14-3-3 protein 6 (TFT6) in Solanum lycopersicum [P93211]

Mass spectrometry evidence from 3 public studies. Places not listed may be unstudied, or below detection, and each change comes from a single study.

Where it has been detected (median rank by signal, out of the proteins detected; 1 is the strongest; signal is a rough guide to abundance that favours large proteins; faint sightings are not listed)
- stamen  rank 250 of 2100 (1 study)
- leaf  rank 860 of 2100 (1 study)

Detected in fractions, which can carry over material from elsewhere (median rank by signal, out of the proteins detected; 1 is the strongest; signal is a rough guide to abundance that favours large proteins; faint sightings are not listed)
- phloem exudate  rank 22 of 1900 (1 study)